UBE2F, UBC core domain-containing protein in Sus scrofa [I3L574]

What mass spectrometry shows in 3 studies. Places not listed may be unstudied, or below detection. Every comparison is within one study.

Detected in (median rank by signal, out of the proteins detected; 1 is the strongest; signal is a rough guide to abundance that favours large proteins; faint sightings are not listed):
* liver; rank 3800 of 5600 (1 study)
* pancreatic ductal organoids; rank 5000 of 8300 (1 study)
* pancreas; rank 4700 of 6900 (1 study)